== asah1b, Acid ceramidase in Danio rerio ==

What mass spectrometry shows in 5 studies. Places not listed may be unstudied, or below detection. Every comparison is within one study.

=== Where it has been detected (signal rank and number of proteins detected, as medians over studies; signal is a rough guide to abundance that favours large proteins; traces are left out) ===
gastrointestinal tract; no. 390 of 1700 (1 study)
liver; no. 1900 of 5200 (1 study)
PAC2 cells; no. 2500 of 6400 (1 study)
ventricle; no. 3100 of 5000 (1 study)
larval trunk; no. 3400 of 5700 (1 study)
atrium; no. 3500 of 5300 (1 study)

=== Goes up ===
zebrafish PAC2 embryonic cell line cultured cells | day 28 (late stationary phase) vs day 4 (early exponential phase) | 2.8-fold (n=3)
zebrafish PAC2 embryonic cell line cultured cells | day 18 (early stationary phase) vs day 7 (mid-exponential phase) | 1.7-fold (n=3)